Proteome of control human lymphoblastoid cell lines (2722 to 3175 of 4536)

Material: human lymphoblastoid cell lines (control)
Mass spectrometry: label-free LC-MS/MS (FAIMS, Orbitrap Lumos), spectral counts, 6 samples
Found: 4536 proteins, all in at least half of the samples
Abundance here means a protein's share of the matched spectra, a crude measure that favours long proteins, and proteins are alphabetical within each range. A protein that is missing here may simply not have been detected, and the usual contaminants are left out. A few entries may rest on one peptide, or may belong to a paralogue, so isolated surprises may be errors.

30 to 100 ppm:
symbol	protein id	description
AAMP	Q13685	Angio-associated migratory cell protein
ABRACL	Q9P1F3	Costars family protein ABRACL
ACOT13	Q9NPJ3	Acyl-coenzyme A thioesterase 13
ACSL5	Q9ULC5	Long-chain-fatty-acid--CoA ligase 5
ADAM8	P78325	Disintegrin and metalloproteinase domain-containing protein 8
AKAP17A	Q02040	A-kinase anchor protein 17A
AKAP8L	Q9ULX6	A-kinase anchor protein 8-like
AKT1	P31749	RAC-alpha serine/threonine-protein kinase
ANKFY1	Q9P2R3	Rabankyrin-5
ANXA1	P04083	Annexin A1
AP1S2	P56377	AP-1 complex subunit sigma-2
APOOL	Q6UXV4	MICOS complex subunit MIC27
ARFGEF1	Q9Y6D6	Brefeldin A-inhibited guanine nucleotide-exchange protein 1
ARFIP1	P53367	Arfaptin-1
ARFIP2	P53365	Arfaptin-2
ARHGAP18	Q8N392	Rho GTPase-activating protein 18
ARID3B	Q8IVW6	AT-rich interactive domain-containing protein 3B
ARIH1	Q9Y4X5	E3 ubiquitin-protein ligase ARIH1
ARL6IP4	Q66PJ3	ADP-ribosylation factor-like protein 6-interacting protein 4
ARMCX3	Q9UH62	Armadillo repeat-containing X-linked protein 3
ARPP19	P56211	cAMP-regulated phosphoprotein 19
ASF1B	Q9NVP2	Histone chaperone ASF1B
ASH2L	Q9UBL3	Set1/Ash2 histone methyltransferase complex subunit ASH2
ATAD3B	Q5T9A4	ATPase family AAA domain-containing protein 3B
ATG3	Q9NT62	Ubiquitin-like-conjugating enzyme ATG3
ATG4B	Q9Y4P1	Cysteine protease ATG4B
ATG7	O95352	Ubiquitin-like modifier-activating enzyme ATG7
ATM	Q13315	Serine-protein kinase ATM
ATOX1	O00244	Copper transport protein ATOX1
ATP5MF	P56134	ATP synthase F(0) complex subunit f, mitochondrial
ATP6V0D1	P61421	V-type proton ATPase subunit d 1
ATP6V1C1	P21283	V-type proton ATPase subunit C 1
AURKB	Q96GD4	Aurora kinase B
AVEN	Q9NQS1	Cell death regulator Aven
AVL9	Q8NBF6	Late secretory pathway protein AVL9 homolog
BAG5	Q9UL15	BAG family molecular chaperone regulator 5
BCKDHB	P21953	2-oxoisovalerate dehydrogenase subunit beta, mitochondrial
BDH2	BDH2_HUMAN	3-hydroxybutyrate dehydrogenase type 2
BECN1	Q14457	Beclin-1
BMS1	Q14692	Ribosome biogenesis protein BMS1 homolog
BRAT1	Q6PJG6	Integrator complex assembly factor BRAT1
BRI3BP	Q8WY22	BRI3-binding protein
BRK1	Q8WUW1	Protein BRICK1
BUD23	O43709	18S rRNA (guanine-N(7))-methyltransferase
BZW2	Q9Y6E2	eIF5-mimic protein 1
C17orf75	Q9HAS0	Protein Njmu-R1
C1orf174	Q8IYL3	UPF0688 protein C1orf174
C2orf49	Q9BVC5	Ashwin
C9orf64	QSPP_HUMAN	Queuosine salvage protein
CASP4	P49662	Caspase-4
CBFB	Q13951	Core-binding factor subunit beta
CBX5	P45973	Chromobox protein homolog 5
CCDC22	O60826	Coiled-coil domain-containing protein 22
CCDC32	Q9BV29	Coiled-coil domain-containing protein 32
CCS	O14618	Copper chaperone for superoxide dismutase
CD19	P15391	B-lymphocyte antigen CD19
CD226	Q15762	CD226 antigen
CD300A	Q9UGN4	CMRF35-like molecule 8
CD37	P11049	Leukocyte antigen CD37
CD38	P28907	ADP-ribosyl cyclase/cyclic ADP-ribose hydrolase 1
CD46	P15529	Membrane cofactor protein
CD58	P19256	Lymphocyte function-associated antigen 3
CD63	P08962	CD63 antigen
CD99	P14209	CD99 antigen
CDK12	Q9NYV4	Cyclin-dependent kinase 12
CDK7	P50613	Cyclin-dependent kinase 7
CEP131	Q9UPN4	Centrosomal protein of 131 kDa
CEP43	O95684	Centrosomal protein 43
CETN2	P41208	Centrin-2
CHID1	Q9BWS9	Chitinase domain-containing protein 1
CHMP1A	Q9HD42	Charged multivesicular body protein 1a
CIAO2B	Q9Y3D0	Cytosolic iron-sulfur assembly component 2B
CIRBP	Q14011	Cold-inducible RNA-binding protein
CLIP1	P30622	CAP-Gly domain-containing linker protein 1
CNBP	P62633	CCHC-type zinc finger nucleic acid binding protein
CNOT10	Q9H9A5	CCR4-NOT transcription complex subunit 10
COG5	Q9UP83	Conserved oligomeric Golgi complex subunit 5
COMMD1	Q8N668	COMM domain-containing protein 1
COMMD2	Q86X83	COMM domain-containing protein 2
COMMD6	Q7Z4G1	COMM domain-containing protein 6
COPS7A	Q9UBW8	COP9 signalosome complex subunit 7a
COQ5	Q5HYK3	2-methoxy-6-polyprenyl-1,4-benzoquinol methylase, mitochondrial
COX17	Q14061	Cytochrome c oxidase copper chaperone
COX6C	P09669	Cytochrome c oxidase subunit 6C
COX7A2	P14406	Cytochrome c oxidase subunit 7A2, mitochondrial
COX7A2L	COX7R_HUMAN	Cytochrome c oxidase subunit 7A-related protein, mitochondrial
CR2	P20023	Complement receptor type 2
CREB1	P16220	Cyclic AMP-responsive element-binding protein 1
CRELD2	Q6UXH1	Protein disulfide isomerase CRELD2
CTPS2	Q9NRF8	CTP synthase 2
CUTA	O60888	Protein CutA
CXorf38	Q8TB03	Uncharacterized protein CXorf38
CYLD	Q9NQC7	Ubiquitin carboxyl-terminal hydrolase CYLD
CZIB	Q9NWV4	CXXC motif containing zinc binding protein
DAD1	P61803	Dolichyl-diphosphooligosaccharide--protein glycosyltransferase subunit DAD1
DAP	P51397	Death-associated protein 1
DBT	P11182	Lipoamide acyltransferase component of branched-chain alpha-keto acid dehydrogenase complex, mitochondrial
DCAF7	P61962	DDB1- and CUL4-associated factor 7
DCAF8	Q5TAQ9	DDB1- and CUL4-associated factor 8
DCK	P27707	Deoxycytidine kinase
DCP1A	Q9NPI6	mRNA-decapping enzyme 1A
DCUN1D5	Q9BTE7	DCN1-like protein 5
DCXR	Q7Z4W1	L-xylulose reductase
DDB2	Q92466	DNA damage-binding protein 2
DDX19B	Q9UMR2	ATP-dependent RNA helicase DDX19B
DDX49	Q9Y6V7	Probable ATP-dependent RNA helicase DDX49
DENND1C	Q8IV53	DENN domain-containing protein 1C
DESI1	Q6ICB0	Desumoylating isopeptidase 1
DGLUCY	Q7Z3D6	D-glutamate cyclase, mitochondrial
DGUOK	Q16854	Deoxyguanosine kinase, mitochondrial
DHRS7B	Q6IAN0	Dehydrogenase/reductase SDR family member 7B
DHX37	Q8IY37	Probable ATP-dependent RNA helicase DHX37
DLGAP5	Q15398	Disks large-associated protein 5
DNAAF10	Q96MX6	Dynein axonemal assembly factor 10
DNAJB6	O75190	DnaJ homolog subfamily B member 6
DNAJC10	Q8IXB1	DnaJ homolog subfamily C member 10
DNAJC17	Q9NVM6	DnaJ homolog subfamily C member 17
DNAJC21	Q5F1R6	DnaJ homolog subfamily C member 21
DNAJC5	Q9H3Z4	DnaJ homolog subfamily C member 5
DPH2	Q9BQC3	2-(3-amino-3-carboxypropyl)histidine synthase subunit 2
DPH5	Q9H2P9	Diphthine methyl ester synthase
DSTN	P60981	Destrin
DUS2	DUS2L_HUMAN	tRNA-dihydrouridine(20) synthase
DUSP12	Q9UNI6	Dual specificity protein phosphatase 12
DYNLRB1	Q9NP97	Dynein light chain roadblock-type 1
EBI3	Q14213	Interleukin-27 subunit beta
EGLN1	Q9GZT9	Egl nine homolog 1
EIF4EBP2	Q13542	Eukaryotic translation initiation factor 4E-binding protein 2
EIF4ENIF1	Q9NRA8	Eukaryotic translation initiation factor 4E transporter
ELP4	Q96EB1	Elongator complex protein 4
EMC3	Q9P0I2	ER membrane protein complex subunit 3
ENDOD1	O94919	Endonuclease domain-containing 1 protein
ENOPH1	Q9UHY7	Enolase-phosphatase E1
ERCC2	P18074	General transcription and DNA repair factor IIH helicase subunit XPD
ETV6	P41212	Transcription factor ETV6
EVI2B	P34910	Protein EVI2B
EXOSC1	Q9Y3B2	Exosome complex component CSL4
EXOSC4	Q9NPD3	Exosome complex component RRP41
EXOSC5	Q9NQT4	Exosome complex component RRP46
EXOSC9	Q06265	Exosome complex component RRP45
FAHD2A	Q96GK7	Oxaloacetate tautomerase FAHD2A, mitochondrial
FANCD2	Q9BXW9	Fanconi anemia group D2 protein
FASTKD5	Q7L8L6	FAST kinase domain-containing protein 5, mitochondrial
FCGR2B	P31994	Low affinity immunoglobulin gamma Fc region receptor II-b
FHIP2A	Q5W0V3	FHF complex subunit HOOK interacting protein 2A
FIS1	Q9Y3D6	Mitochondrial fission 1 protein
FLI1	Q01543	Friend leukemia integration 1 transcription factor
FLOT2	Q14254	Flotillin-2
FUCA1	P04066	Tissue alpha-L-fucosidase
FUT8	Q9BYC5	Alpha-(1,6)-fucosyltransferase
FXR2	P51116	RNA-binding protein FXR2
GBP4	Q96PP9	Guanylate-binding protein 4
GFUS	Q13630	GDP-L-fucose synthase
GM2A	P17900	Ganglioside GM2 activator
GMPR2	Q9P2T1	GMP reductase 2
GNPDA2	Q8TDQ7	Glucosamine-6-phosphate deaminase 2
GON7	Q9BXV9	EKC/KEOPS complex subunit GON7
GOPC	Q9HD26	Golgi-associated PDZ and coiled-coil motif-containing protein
GOSR2	O14653	Golgi SNAP receptor complex member 2
GPSM3	Q9Y4H4	G-protein-signaling modulator 3
GSPT2	Q8IYD1	Eukaryotic peptide chain release factor GTP-binding subunit ERF3B
GTF2H1	P32780	General transcription factor IIH subunit 1
GTF2H2C/GTF2H2	Q6P1K8	General transcription factor IIH subunit 2-like protein
GTF3C2	Q8WUA4	General transcription factor 3C polypeptide 2
GTF3C3	Q9Y5Q9	General transcription factor 3C polypeptide 3
GTPBP10	A4D1E9	GTP-binding protein 10
GUK1	Q16774	Guanylate kinase
GUSB	P08236	Beta-glucuronidase
H2AZ2/H2AZ1	Q71UI9	Histone H2A.V
H2BC13/H2BC14/H2BC12L	Q99880	Histone H2B type 1-L
HAUS6	Q7Z4H7	HAUS augmin-like complex subunit 6
HDAC6	Q9UBN7	Protein deacetylase HDAC6
HDDC3	Q8N4P3	Guanosine-3',5'-bis(diphosphate) 3'-pyrophosphohydrolase MESH1
HERC5	Q9UII4	E3 ISG15--protein ligase HERC5
HEXIM1	O94992	Protein HEXIM1
HIRIP3	Q9BW71	HIRA-interacting protein 3
HLA-DMB	P28068	HLA class II histocompatibility antigen, DM beta chain
HLA-DPB1	P04440	HLA class II histocompatibility antigen, DP beta 1 chain
HPF1	Q9NWY4	Histone PARylation factor 1
HSBP1	O75506	Heat shock factor-binding protein 1
HSH2D	Q96JZ2	Hematopoietic SH2 domain-containing protein
HSP90AB2P	Q58FF8	Putative heat shock protein HSP 90-beta 2
HSP90AB4P	Q58FF6	Putative heat shock protein HSP 90-beta 4
HTATIP2	Q9BUP3	Protein HTATIP2
IER3IP1	Q9Y5U9	Immediate early response 3-interacting protein 1
IMPDH1	P20839	Inosine-5'-monophosphate dehydrogenase 1
INPP5B	P32019	Type II inositol 1,4,5-trisphosphate 5-phosphatase
INPPL1	O15357	Phosphatidylinositol 3,4,5-trisphosphate 5-phosphatase 2
INTS12	Q96CB8	Integrator complex subunit 12
INTS5	Q6P9B9	Integrator complex subunit 5
INTS7	Q9NVH2	Integrator complex subunit 7
IRF2	P14316	Interferon regulatory factor 2
IRF3	Q14653	Interferon regulatory factor 3
IRF8	Q02556	Interferon regulatory factor 8
IRF9	Q00978	Interferon regulatory factor 9
ISY1	Q9ULR0	Pre-mRNA-splicing factor ISY1 homolog
JAK3	P52333	Tyrosine-protein kinase JAK3
JUNB	P17275	Transcription factor JunB
KIF22	Q14807	Kinesin-like protein KIF22
KLC2	Q9H0B6	Kinesin light chain 2
KLHDC4	Q8TBB5	Kelch domain-containing protein 4
KRI1	Q8N9T8	Protein KRI1 homolog
LAMTOR2	Q9Y2Q5	Ragulator complex protein LAMTOR2
LAMTOR5	O43504	Ragulator complex protein LAMTOR5
LAT2	Q9GZY6	Linker for activation of T-cells family member 2
LEMD3	Q9Y2U8	Inner nuclear membrane protein Man1
LIMD1	Q9UGP4	LIM domain-containing protein 1
LIN7A	O14910	Protein lin-7 homolog A
LMF2	Q9BU23	Lipase maturation factor 2
LRPAP1	P30533	Alpha-2-macroglobulin receptor-associated protein
LSM12	Q3MHD2	Protein LSM12
LSM7	Q9UK45	U6 snRNA-associated Sm-like protein LSm7
LUC7L	Q9NQ29	Putative RNA-binding protein Luc7-like 1
MAD2L1	Q13257	Mitotic spindle assembly checkpoint protein MAD2A
MAGED2	Q9UNF1	Melanoma-associated antigen D2
MAP2K4	P45985	Dual specificity mitogen-activated protein kinase kinase 4
MBNL1/MBNL2	Q9NR56	Muscleblind-like protein 1
MCRIP1	C9JLW8	Mapk-regulated corepressor-interacting protein 1
MCRIP2	Q9BUT9	MAPK regulated corepressor interacting protein 2
MED4	Q9NPJ6	Mediator of RNA polymerase II transcription subunit 4
MEN1	O00255	Menin
METTL15	A6NJ78	12S rRNA N(4)-cytidine methyltransferase METTL15
MFF	Q9GZY8	Mitochondrial fission factor
MIPEP	Q99797	Mitochondrial intermediate peptidase
MLLT11	Q13015	Protein AF1q
MMAA	Q8IVH4	Methylmalonic aciduria type A protein, mitochondrial
MORF4L2	Q15014	Mortality factor 4-like protein 2
MPST	P25325	3-mercaptopyruvate sulfurtransferase
MRFAP1	Q9Y605	MORF4 family-associated protein 1
MRPL22	Q9NWU5	Large ribosomal subunit protein uL22m
MRPL24	Q96A35	Large ribosomal subunit protein uL24m
MRPL32	Q9BYC8	Large ribosomal subunit protein bL32m
MRPL41	Q8IXM3	Large ribosomal subunit protein mL41
MRPL48	Q96GC5	Large ribosomal subunit protein mL48
MRPL50	Q8N5N7	Large ribosomal subunit protein mL50
MRPL54	Q6P161	Large ribosomal subunit protein mL54
MRPS17	Q9Y2R5	Small ribosomal subunit protein uS17m
MRPS30	Q9NP92	Large ribosomal subunit protein mL65
MSH3	P20585	DNA mismatch repair protein Msh3
MSI2	Q96DH6	RNA-binding protein Musashi homolog 2
MTCH1	Q9NZJ7	Mitochondrial carrier homolog 1
MTOR	P42345	Serine/threonine-protein kinase mTOR
MYEF2	Q9P2K5	Myelin expression factor 2
MYO5A	Q9Y4I1	Unconventional myosin-Va
N4BP1	O75113	NEDD4-binding protein 1
NCOR2	Q9Y618	Nuclear receptor corepressor 2
NDRG3	Q9UGV2	Protein NDRG3
NDUFA2	O43678	NADH dehydrogenase [ubiquinone] 1 alpha subcomplex subunit 2
NDUFA6	P56556	NADH dehydrogenase [ubiquinone] 1 alpha subcomplex subunit 6
NDUFAB1	O14561	Acyl carrier protein, mitochondrial
NDUFB6	O95139	NADH dehydrogenase [ubiquinone] 1 beta subcomplex subunit 6
NDUFB7	P17568	NADH dehydrogenase [ubiquinone] 1 beta subcomplex subunit 7
NDUFS7	O75251	NADH dehydrogenase [ubiquinone] iron-sulfur protein 7, mitochondrial
NFKBIE	O00221	NF-kappa-B inhibitor epsilon
NHLRC2	Q8NBF2	NHL repeat-containing protein 2
NHP2	Q9NX24	H/ACA ribonucleoprotein complex subunit 2
NIT1	Q86X76	Deaminated glutathione amidase
NKRF	O15226	NF-kappa-B-repressing factor
NME3	Q13232	Nucleoside diphosphate kinase 3
NOL9	Q5SY16	Polynucleotide 5'-hydroxyl-kinase NOL9
NOSIP	Q9Y314	Nitric oxide synthase-interacting protein
NPC2	P61916	NPC intracellular cholesterol transporter 2
NR2C2AP	Q86WQ0	Nuclear receptor 2C2-associated protein
NRBP1	Q9UHY1	Nuclear receptor-binding protein
NUDCD2	Q8WVJ2	NudC domain-containing protein 2
NUDT1	P36639	Oxidized purine nucleoside triphosphate hydrolase
NUDT2	P50583	Bis(5'-nucleosyl)-tetraphosphatase [asymmetrical]
OGFOD1	Q8N543	Prolyl 3-hydroxylase OGFOD1
ORC4	O43929	Origin recognition complex subunit 4
OS9	Q13438	Protein OS-9
OSBPL3	Q9H4L5	Oxysterol-binding protein-related protein 3
OTUD6B	Q8N6M0	Deubiquitinase OTUD6B
PARP4	Q9UKK3	Protein mono-ADP-ribosyltransferase PARP4
PARP9	Q8IXQ6	Protein mono-ADP-ribosyltransferase PARP9
PCCB	P05166	Propionyl-CoA carboxylase beta chain, mitochondrial
PCID2	Q5JVF3	PCI domain-containing protein 2
PEX3	P56589	Peroxisomal biogenesis factor 3
PFKFB4	Q16877	6-phosphofructo-2-kinase/fructose-2,6-bisphosphatase 4
PGK2	P07205	Phosphoglycerate kinase 2
PHF5A	Q7RTV0	PHD finger-like domain-containing protein 5A
PI4K2B	Q8TCG2	Phosphatidylinositol 4-kinase type 2-beta
PI4KA	P42356	Phosphatidylinositol 4-kinase alpha
PLCG1	P19174	1-phosphatidylinositol 4,5-bisphosphate phosphodiesterase gamma-1
PLGRKT	Q9HBL7	Plasminogen receptor (KT)
PM20D2	Q8IYS1	Xaa-Arg dipeptidase
POFUT1	Q9H488	GDP-fucose protein O-fucosyltransferase 1
POLA1	P09884	DNA polymerase alpha catalytic subunit
POLB	P06746	DNA polymerase beta
POLD3	Q15054	DNA polymerase delta subunit 3
POLR1G	O15446	DNA-directed RNA polymerase I subunit RPA34
POLR2L	P62875	DNA-directed RNA polymerases I, II, and III subunit RPABC5
POM121/POM121C	Q96HA1	Nuclear envelope pore membrane protein POM 121
POMP	Q9Y244	Proteasome maturation protein
PPCS	Q9HAB8	Phosphopantothenate--cysteine ligase
PPIG	Q13427	Peptidyl-prolyl cis-trans isomerase G
PPIL4	Q8WUA2	Peptidyl-prolyl cis-trans isomerase-like 4
PPP1CC	P36873	Serine/threonine-protein phosphatase PP1-gamma catalytic subunit
PPP1R14B	Q96C90	Protein phosphatase 1 regulatory subunit 14B
PPP1R21	Q6ZMI0	Protein phosphatase 1 regulatory subunit 21
PPP3R1	P63098	Calcineurin subunit B type 1
PRCP	P42785	Lysosomal Pro-X carboxypeptidase
PRKACB	P22694	cAMP-dependent protein kinase catalytic subunit beta
PRPF38A	Q8NAV1	Pre-mRNA-splicing factor 38A
PRPF38B	Q5VTL8	Pre-mRNA-splicing factor 38B
PSMG1	O95456	Proteasome assembly chaperone 1
PTPN7	P35236	Tyrosine-protein phosphatase non-receptor type 7
PTPRCAP	Q14761	Protein tyrosine phosphatase receptor type C-associated protein
PURA	Q00577	Transcriptional activator protein Pur-alpha
QDPR	P09417	Dihydropteridine reductase
QRICH1	Q2TAL8	Transcriptional regulator QRICH1
QTRT1	Q9BXR0	Queuine tRNA-ribosyltransferase catalytic subunit 1
RAB11FIP1	Q6WKZ4	Rab11 family-interacting protein 1
RAB5A	P20339	Ras-related protein Rab-5A
RABGAP1	Q9Y3P9	Rab GTPase-activating protein 1
RAMAC	Q9BTL3	RNA guanine-N7 methyltransferase activating subunit
RAP1A	P62834	Ras-related protein Rap-1A
RASSF5	Q8WWW0	Ras association domain-containing protein 5
RBPJ	Q06330	Recombining binding protein suppressor of hairless
RELA	Q04206	Transcription factor p65
RETREG3	Q86VR2	Reticulophagy regulator 3
RGS14	O43566	Regulator of G-protein signaling 14
RGS3	P49796	Regulator of G-protein signaling 3
RHEB	Q15382	GTP-binding protein Rheb
RILPL2	Q969X0	RILP-like protein 2
RIOK1	Q9BRS2	Serine/threonine-protein kinase RIO1
RPAP1	Q9BWH6	RNA polymerase II-associated protein 1
RPL29	P47914	Large ribosomal subunit protein eL29
RPL35A	P18077	Large ribosomal subunit protein eL33
RPL36AL	Q969Q0	Ribosomal protein eL42-like
RRAGA	Q7L523	Ras-related GTP-binding protein A
RRP7A	Q9Y3A4	Ribosomal RNA-processing protein 7 homolog A
RRP8	O43159	Ribosomal RNA-processing protein 8
RRP9	O43818	U3 small nucleolar RNA-interacting protein 2
RWDD1	Q9H446	RWD domain-containing protein 1
SAP18	O00422	Histone deacetylase complex subunit SAP18
SAR1B	Q9Y6B6	Small COPII coat GTPase SAR1B
SBNO1	A3KN83	Protein strawberry notch homolog 1
SCAMP2	O15127	Secretory carrier-associated membrane protein 2
SCD	O00767	Stearoyl-CoA desaturase
SDE2	Q6IQ49	Splicing regulator SDE2
SEC24B	O95487	Protein transport protein Sec24B
SEMA4D	Q92854	Semaphorin-4D
SENP3	Q9H4L4	Sentrin-specific protease 3
SERF2	P84101	Small EDRK-rich factor 2
SERPINB10	P48595	Serpin B10
SIT1	Q9Y3P8	Signaling threshold-regulating transmembrane adapter 1
SLAIN2	Q9P270	SLAIN motif-containing protein 2
SLC16A3	O15427	Monocarboxylate transporter 4
SLC25A20	O43772	Mitochondrial carnitine/acylcarnitine carrier protein
SLC2A14/SLC2A3	Q8TDB8	Solute carrier family 2, facilitated glucose transporter member 14
SLC35A4	L0R6Q1	SLC35A4 upstream open reading frame protein
SLC7A5	Q01650	Large neutral amino acids transporter small subunit 1
SMAP1	Q8IYB5	Stromal membrane-associated protein 1
SMARCB1	Q12824	SWI/SNF-related matrix-associated actin-dependent regulator of chromatin subfamily B member 1
SMNDC1	O75940	Survival of motor neuron-related-splicing factor 30
SNRPC	P09234	U1 small nuclear ribonucleoprotein C
SNRPE	P62304	Small nuclear ribonucleoprotein E
SNUPN	O95149	Snurportin-1
SNX11	Q9Y5W9	Sorting nexin-11
SNX27	Q96L92	Sorting nexin-27
SOAT1	P35610	Sterol O-acyltransferase 1
SORL1	Q92673	Sortilin-related receptor
SPTY2D1	Q68D10	Protein SPT2 homolog
SRP19	P09132	Signal recognition particle 19 kDa protein
SRSF10	O75494	Serine/arginine-rich splicing factor 10
ST6GAL1	P15907	Beta-galactoside alpha-2,6-sialyltransferase 1
STAM	Q92783	Signal transducing adapter molecule 1
STAM2	O75886	Signal transducing adapter molecule 2
STAT5B	P51692	Signal transducer and activator of transcription 5B
STRN4	Q9NRL3	Striatin-4
STX4	Q12846	Syntaxin-4
STX6	O43752	Syntaxin-6
STX8	Q9UNK0	Syntaxin-8
SUMF2	Q8NBJ7	Inactive C-alpha-formylglycine-generating enzyme 2
SURF4	O15260	Surfeit locus protein 4
SYNJ2BP	P57105	Synaptojanin-2-binding protein
SZRD1	Q7Z422	SUZ RNA-binding domain-containing
TAB1	Q15750	TGF-beta-activated kinase 1 and MAP3K7-binding protein 1
TASOR	Q9UK61	Protein TASOR
TBC1D10C	Q8IV04	Carabin
TBC1D4	O60343	TBC1 domain family member 4
TBL3	Q12788	Transducin beta-like protein 3
TCEAL4	Q96EI5	Transcription elongation factor A protein-like 4
TFCP2	Q12800	Alpha-globin transcription factor CP2
THUMPD3	Q9BV44	tRNA (guanine(6)-N(2))-methyltransferase THUMP3
TIMM23	O14925	Mitochondrial import inner membrane translocase subunit Tim23
TIMM29	Q9BSF4	Mitochondrial import inner membrane translocase subunit Tim29
TIMM8A	O60220	Mitochondrial import inner membrane translocase subunit Tim8 A
TMED5	Q9Y3A6	Transmembrane emp24 domain-containing protein 5
TMED8	Q6PL24	Protein TMED8
TMEM165	Q9HC07	Putative divalent cation/proton antiporter TMEM165
TMEM209	Q96SK2	Transmembrane protein 209
TMEM30A	Q9NV96	Cell cycle control protein 50A
TMEM33	P57088	Transmembrane protein 33
TMEM70	Q9BUB7	Transmembrane protein 70, mitochondrial
TMOD1	P28289	Tropomodulin-1
TOE1	Q96GM8	Target of EGR1 protein 1
TOR1AIP2	Q8NFQ8	Torsin-1A-interacting protein 2
TP53RK	Q96S44	EKC/KEOPS complex subunit TP53RK
TPP1	O14773	Tripeptidyl-peptidase 1
TRA2A	Q13595	Transformer-2 protein homolog alpha
TRAPPC2L	Q9UL33	Trafficking protein particle complex subunit 2-like protein
TRAPPC5	Q8IUR0	Trafficking protein particle complex subunit 5
TRIM26	Q12899	Tripartite motif-containing protein 26
TRIM56	Q9BRZ2	E3 ubiquitin-protein ligase TRIM56
TRIP4	Q15650	Activating signal cointegrator 1
TRIP6	Q15654	Thyroid receptor-interacting protein 6
TRRAP	Q9Y4A5	Transformation/transcription domain-associated protein
TRUB1	Q8WWH5	Pseudouridylate synthase TRUB1
TSC2	P49815	Tuberin
TSR2	Q969E8	Pre-rRNA-processing protein TSR2 homolog
TSSC4	Q9Y5U2	U5 small nuclear ribonucleoprotein TSSC4
TTC4	O95801	Tetratricopeptide repeat protein 4
TTI1	O43156	TELO2-interacting protein 1 homolog
TXN2	Q99757	Thioredoxin, mitochondrial
TXNDC9	O14530	Thioredoxin domain-containing protein 9
TYK2	P29597	Non-receptor tyrosine-protein kinase TYK2
U2AF1	Q01081	Splicing factor U2AF 35 kDa subunit
UBE2G1	P62253	Ubiquitin-conjugating enzyme E2 G1
UBE2Q1	Q7Z7E8	Ubiquitin-conjugating enzyme E2 Q1
UBE2Z	Q9H832	Ubiquitin-conjugating enzyme E2 Z
UBE4B	O95155	Ubiquitin conjugation factor E4 B
UBQLN4	Q9NRR5	Ubiquilin-4
UCK2	Q9BZX2	Uridine-cytidine kinase 2
UFC1	Q9Y3C8	Ubiquitin-fold modifier-conjugating enzyme 1
UFM1	P61960	Ubiquitin-fold modifier 1
UFSP2	Q9NUQ7	Ufm1-specific protease 2
UNC119	Q13432	Protein unc-119 homolog A
USP11	P51784	Ubiquitin carboxyl-terminal hydrolase 11
USP24	Q9UPU5	Ubiquitin carboxyl-terminal hydrolase 24
UTP20	O75691	Small subunit processome component 20 homolog
VPS11	Q9H270	Vacuolar protein sorting-associated protein 11 homolog
VPS16	Q9H269	Vacuolar protein sorting-associated protein 16 homolog
VPS18	Q9P253	Vacuolar protein sorting-associated protein 18 homolog
VPS28	Q9UK41	Vacuolar protein sorting-associated protein 28 homolog
VPS33B	Q9H267	Vacuolar protein sorting-associated protein 33B
VPS45	Q9NRW7	Vacuolar protein sorting-associated protein 45
VPS51	Q9UID3	Vacuolar protein sorting-associated protein 51 homolog
VRK2	Q86Y07	Serine/threonine-protein kinase VRK2
VTI1A	Q96AJ9	Vesicle transport through interaction with t-SNAREs homolog 1A
WASHC3	Q9Y3C0	WASH complex subunit 3
WASHC4	Q2M389	WASH complex subunit 4
WDR11	Q9BZH6	WD repeat-containing protein 11
WDR44	Q5JSH3	WD repeat-containing protein 44
WDR70	Q9NW82	WD repeat-containing protein 70
XPNPEP3	Q9NQH7	Xaa-Pro aminopeptidase 3
XPO4	Q9C0E2	Exportin-4
YIF1B	Q5BJH7	Protein YIF1B
YTHDC1	Q96MU7	YTH domain-containing protein 1
ZFP91	Q96JP5	E3 ubiquitin-protein ligase ZFP91
ZGPAT	Q8N5A5	Zinc finger CCCH-type with G patch domain-containing protein
ZNF207	O43670	BUB3-interacting and GLEBS motif-containing protein ZNF207
ZNF598	Q86UK7	E3 ubiquitin-protein ligase ZNF598
ZNRF2	Q8NHG8	E3 ubiquitin-protein ligase ZNRF2